**PBANKA_1103100, actin-depolymerizing factor 1 in Plasmodium berghei**

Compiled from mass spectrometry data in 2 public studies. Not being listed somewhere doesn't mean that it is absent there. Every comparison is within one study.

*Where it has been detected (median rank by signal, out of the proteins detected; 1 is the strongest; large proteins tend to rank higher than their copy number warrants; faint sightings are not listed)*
* zygotes: no. 160 of 1200 (1 study)
* salivary gland (Anopheles gambiae with Plasmodium berghei): no. 1700 of 3000 (1 study)

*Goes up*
* salivary glands of adult female Anopheles gambiae mosquitoes | Plasmodium berghei infection vs uninfected | quantified only in P. berghei infected (n=3)